## CBR4, 3-ketoacyl-[acyl-carrier-protein] reductase beta subunit in Felis catus

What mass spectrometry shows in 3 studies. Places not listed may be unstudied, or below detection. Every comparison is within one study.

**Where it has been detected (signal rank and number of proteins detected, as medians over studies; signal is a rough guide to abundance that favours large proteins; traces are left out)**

• oocytes; no. 280 of 3200 (1 study)
• heart; no. 270 of 530 (1 study)
• renal cortex; no. 770 of 2600 (1 study)
• renal medulla; no. 850 of 2400 (1 study)